**Mus musculus UMAP1-MVP12-associated (UMA) domain-containing 1 (Gm45062)**

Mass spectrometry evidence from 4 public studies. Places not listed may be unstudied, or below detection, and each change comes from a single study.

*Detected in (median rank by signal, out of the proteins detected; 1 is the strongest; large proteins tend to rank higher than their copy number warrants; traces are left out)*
peritoneal macrophages: no. 3900 of 6800 (1 study)
striatum: no. 4900 of 7800 (1 study)

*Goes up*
cultured primary mouse mast cells; IL-4 vs untreated: 1.6-fold (n=4)
cultured primary mouse mast cells; IgE and IL-33 vs untreated: 1.7-fold (n=4)
cultured primary mouse mast cells; IL-4 and IL-33 vs untreated: 1.7-fold (n=4)

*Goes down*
pancreatic islets of female mice; beta-cell Vps41 knockout vs floxed control: 2.1-fold (n=3)